## Os03g0135200 (glutathione transferase) in Oryza sativa

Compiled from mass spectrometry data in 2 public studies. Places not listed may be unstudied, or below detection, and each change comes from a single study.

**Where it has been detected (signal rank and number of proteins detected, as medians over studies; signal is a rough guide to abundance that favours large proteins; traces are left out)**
shoot (Oryza sativa with Rhizoctonia solani)  #620 of 4300 (1 study)
shoot  #750 of 4300 (1 study)
seedling  #2700 of 4200 (1 study)